**PpiC-type peptidyl-prolyl cis-trans isomerase (Fjoh_1949) in Flavobacterium johnsoniae [A5FII5]**

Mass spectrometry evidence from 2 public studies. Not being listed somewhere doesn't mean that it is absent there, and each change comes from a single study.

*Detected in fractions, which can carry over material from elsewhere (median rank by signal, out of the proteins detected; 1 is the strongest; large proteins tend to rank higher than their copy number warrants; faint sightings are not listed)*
- cultured cells, membranes | #320 of 1800 (1 study)
- cultured cells, soluble fraction | #500 of 2400 (1 study)

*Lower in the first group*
- membranes of Flavobacterium johnsoniae UW101 bamA depletion strain grown in CYE medium; BamA depletion (aTC removed 6 h) vs BamA induced (with aTC): 2.5× (n=3)